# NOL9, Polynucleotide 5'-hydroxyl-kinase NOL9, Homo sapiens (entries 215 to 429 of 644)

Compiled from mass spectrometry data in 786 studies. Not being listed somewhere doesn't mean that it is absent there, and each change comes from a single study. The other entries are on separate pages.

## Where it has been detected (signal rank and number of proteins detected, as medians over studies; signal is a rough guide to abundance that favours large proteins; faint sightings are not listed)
- hepatic stellate cells: #2600 of 6400 (1 study)
- ECRF24 cells: #1900 of 3300 (1 study)
- ARPE-19 cells: #2600 of 6600 (2 studies, 2500 to 2800)
- induced neurons: #2800 of 7600 (3 studies, 1400 to 4300)
- MCF-7 cells: #2600 of 6400 (21 studies, middle half 2100 to 3200)
- HT-29 cells: #2800 of 7100 (6 studies, 690 to 3300)
- prostate cancer cells: #3000 of 8400 (2 studies)
- Calu-3 cells: #2800 of 7400 (2 studies, 2100 to 3500)
- UT-7 cells: #2500 of 5900 (1 study)
- ACHN cells: #1900 of 3400 (1 study)
- renal proximal tubular epithelial cells: #2800 of 7500 (1 study)
- KM12SM cells: #2700 of 6700 (1 study)
- iPSC-derived astrocytes (Homo sapiens with JC polyomavirus): #2900 of 7600 (1 study)
- MCF10A cells: #2800 of 7200 (5 studies, 2400 to 4400)
- skull: #2100 of 4200 (2 studies, 2100 to 2200)
- pericytes: #2700 of 6500 (1 study)
- cervical squamous cell carcinoma cells: #2600 of 6300 (1 study)
- DKFZ-BT66 cells: #2500 of 5700 (1 study)
- CD34+ bone marrow cells: #2100 of 4100 (1 study)
- 143B cells: #2200 of 4500 (1 study)
- AML cells: #2500 of 5800 (4 studies, 2200 to 2800)
- H1299 cells: #2800 of 7300 (3 studies, 2000 to 4500)
- PC-3 and PC-3M cells: #1700 of 2600 (1 study)
- proximal tubular epithelial cells: #2700 of 6400 (1 study)
- ventricular zone: #1700 of 2600 (1 study)
- SCC13 cells: #2200 of 4400 (1 study)
- SUP-T1 cells: #1900 of 3100 (1 study)
- NCI-H1975 cells: #2500 of 5500 (2 studies, 2000 to 3000)
- cardiac endothelial cells: #3100 of 8400 (1 study)
- OVSAHO cells: #2400 of 5000 (1 study)
- iPSC-derived astrocytes: #2800 of 6800 (4 studies, 1300 to 3800)
- HMy2.C1R cells: #2900 of 7700 (1 study)
- lymphoma cell lines: #3200 of 9100 (1 study)
- EBC-1 cells: #2800 of 7100 (1 study)
- prostate cancer organoids: #2800 of 7100 (1 study)
- CD34+ hematopoietic stem/progenitor cells: #2800 of 7000 (1 study)
- MOLT-16 cells: #2000 of 3400 (1 study)
- blood outgrowth endothelial cells: #3100 of 8300 (1 study)
- pluripotent stem cells: #2600 of 5600 (1 study)
- colorectal tumor: #3100 of 8000 (2 studies, 2900 to 3200)
- endothelial colony forming cells: #3100 of 8300 (1 study)
- 22Rv1 cells: #2600 of 5600 (6 studies, 2100 to 2900)
- gastric cancer cell lines: #3000 of 7500 (1 study)
- Huh7 xenograft tumor (Homo sapiens with Mus musculus): #2300 of 4400 (1 study)
- valve interstitial cells: #3000 of 7600 (1 study)
- cardiac microtissue: #2000 of 3300 (1 study)
- T2 cells: #2400 of 4700 (1 study)
- NCI-H2030 cells: #2800 of 6500 (2 studies, 2300 to 3300)
- SNU-423 cells: #2800 of 6600 (1 study)
- prostate tumor orthograft (Homo sapiens with Mus musculus): #1800 of 2700 (1 study)
- HUVEC: #2800 of 6500 (5 studies, 2000 to 3800)
- HK-2 cells (Homo sapiens with Severe acute respiratory syndrome coronavirus 2): #2300 of 4300 (1 study)
- glioma stem cells: #3200 of 8500 (2 studies, 2700 to 3800)
- Hep3B2.1-7 cells: #2800 of 6600 (1 study)
- MCF7 and T47D cells: #3000 of 7400 (1 study)
- EGI-1 cells: #2700 of 5800 (1 study)
- OMM2.5 cells: #2000 of 3400 (1 study)
- DKFZ-BT40 cells: #2600 of 5600 (1 study)
- CD4+CCR6+ T cells: #2500 of 5000 (1 study)
- ovarian tumor: #3000 of 7300 (3 studies, 2600 to 3600)
- giant cell tumor of bone cells: #3000 of 7000 (1 study)
- AMO-1 cells: #2600 of 5300 (1 study)
- NCH82 cells: #1800 of 2600 (1 study)
- GAMG cells: #2900 of 7000 (2 studies, 2300 to 3600)
- BT-549 cells: #3000 of 7200 (2 studies, 2900 to 3100)
- astrocytes (Homo sapiens with Human immunodeficiency virus 1 with Severe acute respiratory syndrome coronavirus 2): #2600 of 5600 (1 study)
- Caco-2 cells (Homo sapiens with Severe acute respiratory syndrome coronavirus 2): #2500 of 4900 (3 studies, 2400 to 2700)
- SK-MEL-147 cells: #3200 of 8000 (1 study)
- lentoid bodies: #3300 of 8700 (1 study)
- PLB-985 cells: #2700 of 5900 (1 study)
- BT40 cells: #2400 of 4600 (1 study)
- medulloblastoma: #3100 of 7700 (2 studies, 2500 to 3700)
- naive pluripotent stem cells: #2300 of 4300 (1 study)
- HaCaT cells (Homo sapiens with Human alphaherpesvirus 1): #2700 of 5800 (1 study)
- SD-1 cells: #2700 of 5700 (1 study)
- Panc-1 cells: #2900 of 6600 (5 studies, 2100 to 3500)
- ERα-CALUX cells: #2400 of 4700 (1 study)
- astrocytes: #2500 of 4800 (2 studies, 2400 to 2500)
- liver endothelial cells: #3300 of 8400 (1 study)
- A549-ACE2 cells (Homo sapiens with Severe acute respiratory syndrome coronavirus 2): #2700 of 5700 (3 studies, 2100 to 2800)
- NCI-H838 cells: #2000 of 3100 (1 study)
- A549-ACE2 cells: #2700 of 5700 (3 studies, 2000 to 3000)
- Merkel cell carcinoma xenograft tumor (Homo sapiens with Mus musculus): #3700 of 11000 (1 study)
- OCI-AML5 cells: #2800 of 5900 (1 study)
- pericytes (Homo sapiens with Human immunodeficiency virus 1 with Severe acute respiratory syndrome coronavirus 2): #2900 of 6500 (1 study)
- KM12C cells: #3000 of 6800 (1 study)
- SUM159PT cells: #2700 of 5600 (5 studies, 1700 to 3300)
- EOL-1 cells: #2700 of 5900 (1 study)
- SKM-1 cells: #2800 of 6000 (1 study)
- SK-N-SH cells: #2100 of 3300 (1 study)
- IGROV1 cells: #2600 of 5200 (1 study)
- pericytes (Homo sapiens with Severe acute respiratory syndrome coronavirus 2): #2900 of 6500 (1 study)
- urothelial tumoroids: #2200 of 3800 (1 study)
- dermal fibroblasts: #2800 of 5900 (5 studies, 2200 to 4300)
- ovarian clear cell carcinoma cells: #2800 of 6100 (1 study)
- osteosarcoma cells: #3000 of 7100 (1 study)
- HPNE cells: #2500 of 4900 (1 study)
- LOUCY cells: #2200 of 3600 (1 study)
- LPS141 cells: #3000 of 6600 (1 study)
- Jurkat cells: #2900 of 6500 (14 studies, middle half 2300 to 3500)
- astrocytes (Homo sapiens with Severe acute respiratory syndrome coronavirus 2): #2700 of 5600 (1 study)
- PEER cells: #2100 of 3400 (1 study)
- WPMY-1 cells: #2000 of 3100 (1 study)
- umbilical vein endothelial cells: #2800 of 5900 (2 studies, 2600 to 3000)
- HCT116 cells: #2800 of 6000 (21 studies, middle half 2300 to 3100)
- THP-1 cells: #2700 of 5500 (10 studies, middle half 2300 to 3000)
- aortic endothelial cells: #3400 of 8600 (1 study)
- NCI-H23 cells: #2900 of 6100 (2 studies, 2300 to 3400)
- CaOV3 cells: #2600 of 5000 (1 study)
- JSQ-3 cells: #2100 of 3300 (1 study)
- HSB-2 cells: #2100 of 3300 (1 study)
- HCT-15 cells: #2700 of 5400 (1 study)
- DU145 cells: #2900 of 6200 (2 studies, 2100 to 3700)
- skin organoid epidermis: #3100 of 7100 (1 study)
- RPMI-8226 cells: #2900 of 6200 (2 studies, 2200 to 3600)
- mesenchymal stem cells: #3100 of 6900 (2 studies, 2700 to 3400)
- MV4-11 cells: #3000 of 6700 (5 studies, 1600 to 4800)
- KURAMOCHI cells: #2600 of 5100 (1 study)
- BT-20 cells: #2900 of 6000 (2 studies, 2400 to 3400)
- NCI-H1568 cells: #3100 of 7200 (1 study)
- CCRF-CEM cells: #2200 of 3600 (1 study)
- ME-1 cells: #2800 of 5800 (1 study)
- KG-1a cells: #2900 of 6000 (1 study)
- BE(2)-C cells: #2700 of 5400 (2 studies, 2300 to 3200)
- iPSC-derived microglia: #3000 of 6700 (2 studies, 3000 to 3100)
- Huh7 cells (Homo sapiens with SARS coronavirus): #3000 of 6500 (1 study)
- A431/CCKBR cells: #2200 of 3500 (1 study)
- SK-MEL-2 cells: #3000 of 6600 (1 study)
- KARPAS-45 cells: #2200 of 3400 (1 study)
- NBL-S cells: #2300 of 3900 (1 study)
- fibroblasts (Homo sapiens with Human betaherpesvirus 5): #3100 of 6900 (1 study)
- Caki-2 cells: #2200 of 3300 (1 study)
- HPAF-II cells: #2700 of 4900 (1 study)
- brain organoids (Homo sapiens with Oropouche virus): #2700 of 5200 (1 study)
- A-498 cells: #2800 of 5300 (2 studies, 2200 to 3400)
- A549-ACE2 cells (Homo sapiens with Severe acute respiratory syndrome-related coronavirus): #2900 of 5700 (1 study)
- mobilized peripheral blood CD34+ cells: #3400 of 8300 (1 study)
- telencephalic organoids: #2900 of 5900 (1 study)
- OCI-AML3 cells: #2500 of 4300 (3 studies, 2000 to 2700)
- SK-BR-3 cells: #2500 of 4400 (2 studies, 2100 to 2900)
- Calu-3 cells (Homo sapiens with Severe acute respiratory syndrome coronavirus 2): #3300 of 7400 (3 studies, 2300 to 3500)
- AC16 cells: #3100 of 6500 (2 studies, 2800 to 3300)
- HEK293A cells: #2500 of 4400 (1 study)
- H441 cells: #3400 of 7700 (2 studies, 3000 to 3700)
- OMM2.3 cells: #2200 of 3300 (1 study)
- adipose-derived stem cells: #2100 of 3100 (1 study)
- N/TERT keratinocytes: #2600 of 4700 (1 study)
- WaGa cells (Homo sapiens with Merkel cell polyomavirus): #2500 of 4200 (1 study)
- leukemic stem/progenitor cells: #3400 of 7800 (1 study)
- PNT1A cells: #2800 of 5300 (1 study)
- MM6 cells: #3000 of 5900 (1 study)
- NLF cells: #2300 of 3600 (1 study)
- SK-N-SH cells (Homo sapiens with West Nile virus): #2200 of 3200 (1 study)
- MDA-MB-231 cells: #3000 of 5900 (16 studies, middle half 2600 to 3700)
- ML-2 cells: #2900 of 5800 (1 study)
- LM3 cells: #2800 of 5300 (1 study)
- HFF-1 cells: #3300 of 7200 (2 studies, 1900 to 4700)
- MFM223 and MDA-MB-231 cells: #3200 of 6900 (1 study)
- foreskin fibroblasts: #2800 of 5100 (2 studies, 2000 to 3500)
- endothelial cells: #2600 of 4300 (1 study)
- OCI-Ly1 cells: #3500 of 7900 (1 study)
- NB4 cells: #3000 of 6000 (1 study)
- PL-21 cells: #3000 of 5700 (1 study)
- cortical organoids: #2700 of 4900 (4 studies, 1900 to 3400)
- cancer-associated fibroblasts: #3200 of 6700 (2 studies, 3000 to 3400)
- OE33 cells: #2600 of 4600 (2 studies, 2300 to 3000)
- bone marrow mesenchymal stem cells: #2900 of 5500 (2 studies, 2400 to 3500)
- U937 cells: #2900 of 5400 (6 studies, 2400 to 4000)
- memory T cells: #3000 of 5500 (1 study)
- iPSC-derived cardiomyocyte differentiation culture: #2600 of 4400 (1 study)
- urothelial tumor cells: #2500 of 3700 (1 study)
- SiHa cells (Homo sapiens with Human papillomavirus type 16): #2500 of 3900 (1 study)
- MD55A3 cells: #3600 of 7700 (1 study)
- CD8+ CAR-T cells: #3200 of 6400 (1 study)
- Burkitt lymphoma tumor: #2800 of 4900 (1 study)
- lung adenocarcinoma cells: #3400 of 7100 (2 studies, 1700 to 5100)
- HepAD38 cells: #2700 of 4400 (1 study)
- Huh7 cells (Homo sapiens with MERS coronavirus): #3400 of 6900 (1 study)
- low-grade serous ovarian carcinoma cell lines: #3000 of 5500 (1 study)
- MOLT-4 cells: #3100 of 5600 (2 studies, 2700 to 3400)
- SK-HEP-1 cells: #2500 of 3600 (1 study)
- microglia: #3500 of 7200 (1 study)
- HFFF-TERT fibroblasts: #3400 of 6900 (2 studies, 3300 to 3600)
- BJ-5ta cells: #3300 of 6400 (1 study)
- pancreas: #3300 of 6200 (1 study)
- MKL-1 cells (Homo sapiens with Merkel cell polyomavirus): #2600 of 3900 (1 study)
- fibroblasts (Homo sapiens with human cytomegalovirus): #3400 of 6600 (1 study)
- A549-hACE2 cells: #3400 of 6700 (1 study)
- kidney organoids: #2600 of 3800 (2 studies, 2300 to 2800)
- lung microvascular endothelial cells: #2800 of 4600 (1 study)
- endometrium: #2600 of 4000 (1 study)
- SW480 and SW620 cells: #2500 of 3700 (1 study)
- fibroblasts: #3600 of 7300 (3 studies, 2100 to 3900)
- 451Lu cells: #2600 of 4000 (1 study)
- MDA-MB-468 cells: #3300 of 6200 (4 studies, 2100 to 3600)
- HFFF-TERT fibroblasts (Homo sapiens with Vaccinia virus): #3500 of 6900 (2 studies, 3400 to 3700)
- HBEC3-KT cells: #2900 of 4600 (1 study)
- T47D cells: #3200 of 5700 (4 studies, 2100 to 3600)
- A549-hACE2 cells (Homo sapiens with Severe acute respiratory syndrome coronavirus 2): #3500 of 6700 (1 study)
- SK-OV-3 cells: #3000 of 4900 (2 studies, 2900 to 3000)
- BT-474 cells: #3300 of 6100 (3 studies, 3300 to 4100)
- tumor pericytes: #3200 of 5600 (1 study)
- U1 cells (Homo sapiens with Human immunodeficiency virus 1): #3500 of 6400 (1 study)
- bone marrow plasma cells: #2700 of 3900 (1 study)
- cholangiocytes: #3800 of 7500 (1 study)
- dermal lymphatic endothelial cells: #3000 of 4600 (1 study)
- lung: #4300 of 9800 (2 studies, 3700 to 5000)
- Panc 10.05 cells: #3200 of 5500 (1 study)
- iPSC-derived midbrain progenitor cells: #3600 of 6700 (1 study)
- MDA-MB-231-LM2 cells: #3300 of 5600 (1 study)
- COR-L24 cells: #4100 of 8500 (1 study)
- enteroids: #3500 of 6300 (1 study)
- cardiac organoids: #3200 of 5200 (2 studies, 2400 to 4100)
- Hs 578T cells: #3400 of 5600 (2 studies, 2900 to 3800)
- fibroblasts (Homo sapiens with Murine respirovirus): #3800 of 7300 (1 study)